**Labeo rohita EMILIN-1-like protein (ROHU_027317)**

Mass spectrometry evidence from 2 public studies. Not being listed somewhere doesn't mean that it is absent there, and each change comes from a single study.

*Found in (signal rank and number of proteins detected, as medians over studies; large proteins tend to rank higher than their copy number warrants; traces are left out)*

kidney (Labeo rohita with Edwardsiella tarda)	#38 of 660 (1 study)
intestine	#85 of 2000 (1 study)
kidney	#130 of 820 (1 study)